## Saccharomyces cerevisiae RAD7 – DNA repair protein RAD7 [P06779]

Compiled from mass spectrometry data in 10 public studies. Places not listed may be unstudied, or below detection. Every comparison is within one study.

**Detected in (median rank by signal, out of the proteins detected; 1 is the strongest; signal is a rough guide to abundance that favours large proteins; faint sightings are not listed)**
- cultured cells — #2000 of 3900 (7 studies, 680 to 3000)

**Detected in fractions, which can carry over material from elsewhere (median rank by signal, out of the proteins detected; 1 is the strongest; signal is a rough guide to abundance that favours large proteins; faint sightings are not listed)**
- cultured cells, chromatin — #470 of 4600 (1 study)

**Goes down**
- Zeocin vs untreated, in wild-type cells, in chromatin fraction of alpha-factor G1-arrested Saccharomyces cerevisiae cells: 2.1x (n=3)
- oleate vs glucose as carbon source, in whole cells of Saccharomyces cerevisiae strain BY4741: 1.9x (n=4)

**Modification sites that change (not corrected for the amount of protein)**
- S107 phosphorylation (P06779): rim15 deletion vs wild type, both treated with rapamycin for 1 h, in Saccharomyces cerevisiae cells grown in synthetic dextrose complete medium: 2x higher (n=3)